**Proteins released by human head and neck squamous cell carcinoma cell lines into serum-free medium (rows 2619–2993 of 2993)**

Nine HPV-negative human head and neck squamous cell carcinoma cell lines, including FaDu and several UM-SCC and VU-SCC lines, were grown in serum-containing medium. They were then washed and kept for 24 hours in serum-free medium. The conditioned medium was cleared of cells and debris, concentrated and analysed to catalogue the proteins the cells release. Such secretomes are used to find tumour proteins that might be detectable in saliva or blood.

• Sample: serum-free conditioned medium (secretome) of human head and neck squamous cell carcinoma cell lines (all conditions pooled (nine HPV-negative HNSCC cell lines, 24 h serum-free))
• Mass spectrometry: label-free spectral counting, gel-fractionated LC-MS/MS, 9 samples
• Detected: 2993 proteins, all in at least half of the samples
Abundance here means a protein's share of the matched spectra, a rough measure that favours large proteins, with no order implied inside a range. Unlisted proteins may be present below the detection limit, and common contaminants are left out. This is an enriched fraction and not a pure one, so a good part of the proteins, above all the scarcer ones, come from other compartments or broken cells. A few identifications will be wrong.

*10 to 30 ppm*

• ABCF2
• ACAP2/ACAP3
• ACP3
• ACTR10
• ADAP1
• ADO
• AFG3L2
• AGO1/AGO4
• AGR2/AGR3
• ANAPC10
• ANK3
• ANKHD1
• ANTXR1
• ANXA7
• AOC1
• AP3S1
• ARF5
• ARFGAP2
• ARL1
• ARL2
• ARPIN
• ARSA
• ASAP1
• ASPSCR1
• ATP1B1
• ATP2B4
• ATP6V1F
• BUB1B
• C11orf68
• C17orf75
• C1GALT1C1
• C5orf22
• CAMSAP2
• CAP2
• CARNMT1
• CASP7
• CBS
• CCDC12
• CD2BP2
• CDC23
• CEBPB
• CEL
• CENPF
• CFAP20
• CFDP1
• CHM
• CHP1
• CHST12
• CHTOP
• CIB1
• CKAP4
• CKS2
• CLCA2
• CLIP2
• CMTR1
• COA4
• COA6
• COBLL1
• COCH
• COG5
• COL1A2
• COL3A1
• COMMD5
• CPA6
• CPNE1
• CRLF3
• CSNK1A1/CSNK1A1L
• CSNK2A2
• CTPS2
• DCK
• DCTN4
• DCTN6
• DDX24
• DNAJC21
• DOHH
• DRAP1
• DUSP23
• ECH1
• ELP2
• EML3
• ENOSF1
• EP300/CREBBP
• EPG5
• ESRP1/ESRP2
• EXOSC10
• EXOSC5
• EXOSC9
• FAM20B
• FAM234A
• FBXO3
• FCHO2
• FHL1
• FKBP10
• FLRT3
• FUT8
• FZD6
• GAMT
• GCA
• GCC1
• GEMIN6
• GET4
• GGPS1
• GIT1
• GLRX5
• GLTP
• GNPDA2
• GOLGA1
• GOLGA2
• GOLGA7
• GOPC
• GOSR2
• GSDME
• GSK3B
• GSTT2B/GSTT2
• GXYLT1
• HDDC3
• HECTD3
• HERC4
• HNRNPH2
• HP1BP3
• HS6ST1
• HSF1
• HSP90AB4P
• IAH1
• ICOSLG
• IDH2
• IGF2BP1
• IGFL1
• INF2
• IRF2BPL
• IRGQ
• JMJD8
• KCMF1
• KGD4
• KIAA0319L
• KIAA1671
• KIF11
• KITLG
• L3HYPDH
• LARP4
• LTBP1
• LYST
• MAD2L1
• MAN1A2
• MAP1B
• MAPKAPK3/TSSK3/PRKY/…
• MATN3
• MCC
• MDC1
• MED15
• MED20
• METRNL
• MMAB
• MOGS
• MPZL1
• MRPL49
• MT1H/MT1HL1
• MTA1
• MVB12A
• MYD88
• MYL1/MYL3
• MYO1C
• MYO5C
• NALCN
• NAT10
• NBN
• NELFA
• NFU1
• NHLRC3
• NHSL3
• NOP10
• NSF
• NTAQ1
• NTMT1
• NUP98
• OCLN
• ODF2
• OSGEP
• PARN
• PCDHGB5
• PCYT2
• PDLIM2
• PELP1
• PGAM5
• PHF14
• PHF6
• PLA2G4B/JMJD7
• PM20D2
• POLA1
• POLD1
• POLD3
• POLDIP2
• POLR1G
• POLR2D
• POLR2G
• POLR3A
• PPP1CC
• PPP4R3B
• PRCC
• PRKCI
• PRKRIP1
• PROM2
• PRPF3
• PRPF6
• PUS1
• PYGM
• QRICH1
• RAB22A
• RAB4A
• RAB5B
• RABEP2
• RABGAP1L
• RAC2/RHOJ/RHOQ
• RAD21/RAD21L1
• RALB
• RBMS1/RBMS3
• REPS1
• RHEB
• RHOC
• RMDN3
• RPN1
• RRP1B
• RSF1
• SAAL1
• SAMHD1
• SAP18
• SCLY
• SDSL
• SEC16A
• SEC24A
• SEMA3D
• SEMA4C
• SERF2
• SETD7
• SGCE
• SLC2A1
• SLITRK6
• SMPDL3A
• SNAP23
• SNAPIN
• SNCA
• SPECC1
• SSH3
• ST3GAL1
• STAM2
• STRN
• STRN3
• SUCLA2
• SUCO
• SUMO3
• TACC2
• TACC3
• TARS3
• TBCE
• TCAF1
• TCEAL4/TCEAL2
• THSD4
• TICAM2/TMED7
• TMF1
• TNPO2
• TOM1L1
• TOMM20
• TOR1AIP2
• TTC38
• TXLNG
• UBAP2
• UBE4A
• UBR5
• UQCRH
• UTP14A
• VAMP3/VAMP2/VAMP1
• VTI1B
• WASL
• WDR11
• WDR18
• WDR45B
• WIPF2
• XAB2
• XPO4
• ZC3HC1
• ZFAND1
• ZFAND2B

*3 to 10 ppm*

• AAK1
• ACOT13
• ACSL4/ACSL3
• AIF1L
• AKT1S1
• ALDH18A1
• ATP2B1/ATP2B3
• BLOC1S2
• BMP2
• C14orf119
• C9orf78
• CASP4/CASP5
• CAV2
• CEP131
• CHAF1B
• CHCHD4
• CKAP2
• CNOT9
• COMMD3
• COMMD9
• COX4I1
• CSTF2T
• CTBP1
• CUX1
• CWC15
• DCAF7
• DENND10/DENND10P1
• DICER1
• DUSP12
• EXOC8
• FAM83B
• GIGYF2
• GNG5
• HSPA1L
• IGDCC4
• INIP
• IRF3
• ISY1
• KIAA1143
• KIN
• KLC2
• LRP8
• LSM3
• M6PR
• MANEA
• MB21D2
• MGAT2
• MGME1
• MVK
• MYL9
• NADK2
• NCOR1
• NFXL1
• NLGN2/NLGN4Y/NLGN4X/…
• NMD3
• NOL7
• NUP85
• POLR1B
• POLR2I
• PPHLN1
• RABL3
• RCOR1/RCOR3
• RLIG1
• RNASEH2A
• RNF181
• RPL28
• RPL29
• RPP30
• RTCA
• SIN3A
• SMPD1
• SMYD2
• SPC24
• SPEN
• SPTA1
• STEEP1
• STXBP5
• SUCLG1
• SYF2
• SYMPK
• TDP2
• TIMP4
• TIPARP
• TLN2
• TPRKB
• TTC9
• UPF3B
• USP11
• VPS33A
• VRK1
• WDR13
• YRDC
• YTHDF2